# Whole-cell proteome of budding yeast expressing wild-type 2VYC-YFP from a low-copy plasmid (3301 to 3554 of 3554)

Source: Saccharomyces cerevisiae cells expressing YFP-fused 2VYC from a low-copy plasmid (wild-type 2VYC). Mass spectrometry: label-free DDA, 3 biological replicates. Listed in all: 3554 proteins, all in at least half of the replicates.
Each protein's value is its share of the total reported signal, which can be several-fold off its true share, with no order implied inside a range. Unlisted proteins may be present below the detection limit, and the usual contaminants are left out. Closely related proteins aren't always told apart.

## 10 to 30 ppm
Altered inheritance of mitochondria protein 39, mitochondrial (AIM39) [Q08223]
Eukaryotic translation initiation factor 5A-2 (ANB1) [P19211]
PtdIns3K complex I subunit atg38 (ATG38) [Q05789]
Cell division control protein 45 (CDC45) [Q08032]
Cytidine deaminase (CDD1) [Q06549]
Chitin biosynthesis protein CHS6 (CHS6) [P40955]
Citrate synthase, peroxisomal (CIT2) [P08679]
DASH complex subunit DAD1 (DAD1) [Q12248]
Lariat debranching enzyme (DBR1) [P24309]
CTP-dependent diacylglycerol kinase 1 (DGK1) [Q12382]
Down-regulator of invasive growth 2 (DIG2) [Q03373]
Dicarboxylic amino acid permease (DIP5) [P53388]
CWF19-like protein DRN1 (DRN1) [P53255]
Protein-lysine N-methyltransferase EFM3 (EFM3) [P47163]
GLC7-interacting protein 4 (GIP4) [P39732]
Transcriptional activator HAP5 (HAP5) [Q02516]
Inner membrane assembly complex subunit 22 (INA22) [P40576]
LSM complex subunit LSM3 (LSM3) [P57743]
LSM2-LSM8 complex subunit LSM8 (LSM8) [P47093]
Lysine-specific permease (LYP1) [P32487]
Large ribosomal subunit protein uL22m (MRPL22) [P53881]
Cytoplasmic tRNA 2-thiolation protein 1 (NCS6) [P53088]
Ribonucleases P/MRP protein subunit POP3 (POP3) [P53833]
Pheromone-regulated membrane protein 5 (PRM5) [P40476]
Pre-mRNA-splicing factor 6 (PRP6) [P19735]
Serine/threonine-protein kinase PRR1 (PRR1) [P28708]
DNA repair protein RAD7 (RAD7) [P06779]
Pre-mRNA-splicing factor RDS3 (RDS3) [Q06835]
Sporulation protein RMD1 (RMD1) [Q03441]
Ribonuclease H (RNH1) [Q04740]
DNA damage-responsive transcriptional repressor RPH1 (RPH1) [P39956]
Diphthine methyltransferase (RRT2) [P38332]
Something about silencing protein 5 (SAS5) [Q99314]
Steryl acetyl hydrolase 1 (SAY1) [P53324]
Protein transport protein SEC20 (SEC20) [P28791]
26S proteasome complex subunit SEM1 (SEM1) [O94742]
Pre-mRNA-splicing factor SPP2 (SPP2) [Q02521]
Pre-mRNA-splicing factor SYF1 (SYF1) [Q04048]
General transcription and DNA repair factor IIH subunit TFB5 (TFB5) [Q3E7C1]
Nuclear mRNA export protein THP1 (THP1) [Q08231]
Transposon Ty1-LR3 Gag-Pol polyprotein (TY1B-LR3) [P0C2I6]
Dual specificity protein kinase YAK1 (YAK1) [P14680]
Uncharacterized protein YBL086C (YBL086C) [P38177]
Splicing factor YJU2 (YJU2) [P28320]
F-box protein YLR352W (YLR352W) [Q06479]
Golgi apyrase (YND1) [P40009]
Vacuolar membrane protein YNL058C (YNL058C) [P53947]

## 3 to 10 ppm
ADP,ATP carrier protein 1 (AAC1) [P04710]
Acetyl-coenzyme A synthetase 1 (ACS1) [Q01574]
GTP:AMP phosphotransferase, mitochondrial (ADK2) [P26364]
Alanine--glyoxylate aminotransferase 1 (AGX1) [P43567]
ADA histone acetyltransferase complex component 2 (AHC2) [P25649]
Putative lipoate-protein ligase A (AIM22) [P47051]
Arrestin-related trafficking adapter 6 (ALY1) [P36117]
AP-2 complex subunit sigma (APS2) [Q00381]
Amino-acid acetyltransferase, mitochondrial (ARG2) [P40360]
Centractin (ARP1) [P38696]
Autophagy-related protein 13 (ATG13) [Q06628]
Autophagy-related protein 40 (ATG40) [Q99325]
Vacuolar amino acid transporter 3 (AVT3) [P36062]
Vacuolar amino acid transporter 7 (AVT7) [P40501]
Spindle pole component BBP1 (BBP1) [Q12365]
Nucleus export protein BRL1 (BRL1) [P38770]
Protein BTN2 (BTN2) [P53286]
Pre-mRNA-splicing factor BUD31 (BUD31) [P25337]
Cruciform cutting endonuclease 1, mitochondrial (CCE1) [Q03702]
Covalently-linked cell wall protein 12 (CCW12) [Q12127]
Covalently-linked cell wall protein 14 (CCW14) [O13547]
Anaphase-promoting complex subunit CDC26 (CDC26) [P14724]
Pre-mRNA-splicing factor CEF1 (CEF1) [Q03654]
rRNA-processing protein CGR1 (CGR1) [P53188]
Pre-mRNA-splicing factor CLF1 (CLF1) [Q12309]
COX assembly mitochondrial protein (CMC1) [P36064]
Biogenesis of lysosome-related organelles complex 1 subunit CNL1 (CNL1) [Q06333]
Protein COS9 (COS9) [P36034]
Cytochrome c oxidase subunit 7, mitochondrial (COX7) [P10174]
Calcium permeable stress-gated cation channel 1 (CSC1) [Q06538]
COP9 signalosome complex subunit 9 (CSN9) [Q03981]
Histone deacetylase complex subunit CTI6 (CTI6) [Q08923]
Copper metallothionein 1-1 (CUP1-1) [P0CX80]
Cold sensitive U2 snRNA suppressor 2 (CUS2) [P53830]
Pre-mRNA-splicing factor CWC22 (CWC22) [P53333]
Cytochrome c isoform 2 (CYC7) [P00045]
Defective in cullin neddylation protein 1 (DCN1) [Q12395]
Mannan endo-1,6-alpha-mannosidase DFG5 (DFG5) [Q05031]
Damage-regulated import facilitator 1 (DIF1) [O13577]
Fatty acid elongase 1 (ELO1) [P39540]
Fatty acid elongase 2 (ELO2) [P25358]
Sodium/potassium exporting P-type ATPase 2 (ENA2) [Q01896]
Delta(14)-sterol reductase ERG24 (ERG24) [P32462]
Enolase-related protein 1 (ERR1) [P0CX10]
Histone acetyltransferase ESA1 (ESA1) [Q08649]
Glucan 1,3-beta-glucosidase 2 (EXG2) [P52911]
Polyphosphoinositide phosphatase (FIG4) [P42837]
Flavin carrier protein 2 (FLC2) [P39719]
Glycerol uptake/efflux facilitator protein (FPS1) [P23900]
Fatty acyl-CoA synthetase and RNA processing-associated kinase 1 (FRK1) [Q03002]
Polynucleotide 5'-hydroxyl-kinase GRC3 (GRC3) [Q07845]
Membrane-bound O-acyltransferase GUP1 (GUP1) [P53154]
GTPase-activating protein GYP8 (GYP8) [P43570]
Protein GZF3 (GZF3) [P42944]
NAD-dependent protein deacetylase HST1 (HST1) [P53685]
Histone H2B.2 (HTB2) [P02294]
Proline-rich protein HUA1 (HUA1) [P40325]
Protein HUA2 (HUA2) [Q12134]
High-affinity hexose transporter HXT6 (HXT6) [P39003]
High-affinity hexose transporter HXT7 (HXT7) [P39004]
Isocitrate dehydrogenase [NADP] (IDP3) [P53982]
Protein ILM1 (ILM1) [P47155]
Pre-rRNA-processing protein IPI1 (IPI1) [P38803]
Isoleucine--tRNA ligase, mitochondrial (ISM1) [P48526]
Iron sulfur cluster assembly protein 1, mitochondrial (ISU1) [Q03020]
Pre-mRNA-splicing factor ISY1 (ISY1) [P21374]
Diphthamide biosynthesis protein 4 (JJJ3) [P47138]
Outer kinetochore KNL1 complex subunit KRE28 (KRE28) [Q04431]
Protein-toxin resistance protein KTD1 (KTD1) [P39548]
Ceramide synthase LAC1 (LAC1) [P28496]
GPI ethanolamine phosphate transferase 2 (LAS21) [P40367]
Protein LOT5 (LOT5) [P34234]
Phospholipid:diacylglycerol acyltransferase (LRO1) [P40345]
N-alpha-acetyltransferase 38, NatC auxiliary subunit (MAK31) [P23059]
Mating-type protein ALPHA1 (MATALPHA1) [P0CY06]
Mitochondrial DnaJ homolog 2 (MDJ2) [P42834]
Mitochondrial distribution and morphology protein 12 (MDM12) [Q92328]
Mitochondrial distribution and morphology protein 35 (MDM35) [O60200]
Protein MGA2 (MGA2) [P40578]
Monoacylglycerol lipase (MGL2) [Q03649]
Mitochondrial intermembrane space cysteine motif-containing protein MIX14 (MIX14) [Q04341]
MAP kinase kinase MKK2/SSP33 (MKK2) [P32491]
Manganese resistance protein MNR2 (MNR2) [P35724]
Alpha-1,3-mannosyltransferase MNT2 (MNT2) [P53059]
ATP-dependent RNA helicase MRH4, mitochondrial (MRH4) [P53166]
Small ribosomal subunit protein mS37 (MRP10) [O75012]
Large ribosomal subunit protein bL32m (MRPL32) [P25348]
Large ribosomal subunit protein bL33m (MRPL39) [P36533]
Protein MSS18 (MSS18) [P08593]
Maintenance of telomere capping protein 3, mitochondrial (MTC3) [P53077]
High-affinity methionine permease (MUP1) [P50276]
Protein NIS1 (NIS1) [P53939]
Non-structural maintenance of chromosomes element 1 (NSE1) [Q07913]
Oxidant-induced cell-cycle arrest protein 5 (OCA5) [P38738]
Origin recognition complex subunit 4 (ORC4) [P54791]
PHO85 cyclin-8 (PCL8) [Q08966]
Transcription factor PDR1 (PDR1) [P12383]
ATP-dependent permease PDR10 (PDR10) [P51533]
Protein PET18 (PET18) [P25362]
Peroxisome assembly protein 22 (PEX22) [P39718]
Palmitoyltransferase PFA4 (PFA4) [Q12006]
Phosphate metabolism protein 8 (PHM8) [P40025]
Very-long-chain (3R)-3-hydroxyacyl-CoA dehydratase PHS1 (PHS1) [P40857]
Serine/threonine-protein kinase PKH1 (PKH1) [Q03407]
Dolichyl-phosphate-mannose--protein mannosyltransferase 3 (PMT3) [P47190]
Pore membrane protein of 33 kDa (POM33) [Q12164]
Serine/threonine-protein phosphatase PP2A-like PPG1 (PPG1) [P32838]
RING finger protein PSH1 (PSH1) [Q12161]
Cytochrome b-c1 complex subunit 6, mitochondrial (QCR6) [P00127]
Quinidine resistance protein 2 (QDR2) [P40474]
Bud site selection protein RAX1 (RAX1) [Q08760]
Bud site selection protein RAX2 (RAX2) [Q12465]
Protein RCR1 (RCR1) [P38212]
Ribosomal lysine N-methyltransferase 5 (RKM5) [Q12367]
Zinc finger protein RME1 (RME1) [P32338]
Ribonucleoside-diphosphate reductase large chain 2 (RNR3) [P21672]
Ribonuclease T2-like (RNY1) [Q02933]
Large ribosomal subunit protein eL13A (RPL13A) [Q12690]
Small ribosomal subunit protein uS2A (RPS0A) [P32905]
Regulator of rDNA transcription protein 14 (RRT14) [P40470]
Protein transport protein SBH2 (SBH2) [P52871]
Protein SCM4 (SCM4) [P32564]
Succinate dehydrogenase assembly factor 1, mitochondrial (SDH6) [Q3E785]
Cell wall protein SED1 (SED1) [Q01589]
Transcription factor SFP1 (SFP1) [P32432]
COMPASS component SHG1 (SHG1) [P38337]
Secretory component protein SHR3 (SHR3) [Q02774]
Protein SIC1 (SIC1) [P38634]
Probable secreted beta-glucosidase SIM1 (SIM1) [P40472]
SNF1 protein kinase subunit beta-2 (SIP2) [P34164]
Beta-glucan synthesis-associated protein SKN1 (SKN1) [P33336]
SCOCO-like protein 1 (SLO1) [Q3E784]
Protein SNA3 (SNA3) [P14359]
SRP-independent targeting protein 1 (SND1) [Q04007]
Transcription regulatory protein SNF11 (SNF11) [P38956]
Ribonuclease MRP protein subunit SNM1 (SNM1) [P40993]
U1 small nuclear ribonucleoprotein 70 kDa homolog (SNP1) [Q00916]
Probable pyridoxal 5'-phosphate synthase subunit SNZ3 (SNZ3) [P43545]
Outer kinetochore KNL1 complex subunit SPC105 (SPC105) [P53148]
Ribosome biogenesis protein SSF2 (SSF2) [Q12153]
Osmolarity two-component system protein SSK1 (SSK1) [Q07084]
Protein STB1 (STB1) [P42845]
Cystathionine beta-lyase (STR3) [P53101]
Probable secreted beta-glucosidase SUN4 (SUN4) [P53616]
SWR1-complex protein 7 (SWC7) [Q06707]
Transcriptional factor SWI5 (SWI5) [P08153]
Uncharacterized oxidoreductase TDA5 (TDA5) [Q06417]
Telomere length regulation protein TEL2 (TEL2) [P53038]
General transcription and DNA repair factor IIH subunit TFB4 (TFB4) [Q12004]
Thiamine biosynthesis protein THI22 (THI22) [Q06490]
Thiamine metabolism regulatory protein THI3 (THI3) [Q07471]
Transmembrane 9 superfamily member 2 (TMN2) [Q04562]
Polyamine transporter 2 (TPO2) [P53283]
tRNA wybutosine-synthesizing protein 2 (TRM12) [Q04235]
Transposon Ty1-DR2 Gag polyprotein (TY1A-DR2) [Q03964]
Transposon Ty1-MR1 Gag polyprotein (TY1A-MR1) [Q04215]
Transposon Ty1-OL Gag polyprotein (TY1A-OL) [Q92392]
Transposon Ty1-JR2 Gag-Pol polyprotein (TY1B-JR2) [P47100]
Transposon Ty1-MR1 Gag-Pol polyprotein (TY1B-MR1) [Q04214]
Transposon Ty2-C Gag polyprotein (TY2A-C) [P25383]
Ubiquitin carboxyl-terminal hydrolase 8 (UBP8) [P50102]
UBX domain-containing protein 3 (UBX3) [Q12229]
ULP1-interacting protein 3 (UIP3) [P39547]
ULP1-interacting protein 4 (UIP4) [Q08926]
Protein UPS1, mitochondrial (UPS1) [Q05776]
GID complex subunit 5 (VID28) [P40547]
Vacuolar protein sorting-associated protein 20 (VPS20) [Q04272]
Adrenodoxin homolog, mitochondrial (YAH1) [Q12184]
Clathrin coat assembly protein AP180A (YAP1801) [P38856]
Uncharacterized RING finger protein YBR062C (YBR062C) [P38239]
Putative uncharacterized protein YCL042W (YCL042W) [P25572]
Uncharacterized protein YDL157C, mitochondrial (YDL157C) [Q12082]
Putative nitronate monooxygenase (YJR149W) [P47177]
Uncharacterized protein YKL023C-A (YKL023C-A) [Q2V2P3]
Uncharacterized protein YKL075C (YKL075C) [P36083]
Uncharacterized protein YKR078W (YKR078W) [P36158]
Putative uncharacterized protein YKR104W (YKR104W) [P0CE69]
Uncharacterized protein YLR460C (YLR460C) [P54007]
Uncharacterized protein YNR040W (YNR040W) [P53736]
Protein transport protein YOS1 (YOS1) [Q3E834]
Vacuolar cation-transporting ATPase YPK9 (YPK9) [Q12697]
Uncharacterized protein YPL108W (YPL108W) [Q02872]
Vacuolar lysine transporter YPQ1 (YPQ1) [Q12010]
Uncharacterized TLC domain-containing protein YPR114W (YPR114W) [Q06107]
Aspartic proteinase 3 (YPS1) [P32329]
Protein YRO2 (YRO2) [P38079]

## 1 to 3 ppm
Probable diacetyl reductase [(R)-acetoin forming] 2 (BDH2) [P39713]
Choline/ethanolaminephosphotransferase 1 (EPT1) [P22140]
Factor arrest protein 7 (FAR7) [P43592]
Flavin carrier protein 1 (FLC1) [Q08967]
Histone H2B.1 (HTB1) [P02293]
Probable glucose transporter HXT5 (HXT5) [P38695]
Dihydrosphingosine 1-phosphate phosphatase LCB3 (LCB3) [P47013]
Malate synthase 1 (MLS1) [P30952]
N-terminal-borealin-like protein (NBL1) [Q3E7Y6]
Nuclear rim protein 1 (NUR1) [Q12066]
DNA replication complex GINS protein PSF2 (PSF2) [P40359]
Vacuolar-sorting protein SNF8 (SNF8) [Q12483]
Sporulation-specific wall maturation protein (SPS100) [P13130]
Translation machinery-associated protein 10 (TMA10) [Q06177]
Protein YIP4 (YIP4) [P53093]
Uncharacterized protein YMR160W (YMR160W) [Q03823]
Uncharacterized endoplasmic reticulum membrane protein YNL046W (YNL046W) [P53956]
Aspartic proteinase yapsin-7 (YPS7) [Q06325]
Y' element ATP-dependent helicase protein 1 copy 3 (YRF1-3) [P0CX14]

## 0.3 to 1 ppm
Ty transcription activator TEC1 (TEC1) [P18412]
Uncharacterized protein YOR097C (YOR097C) [Q12274]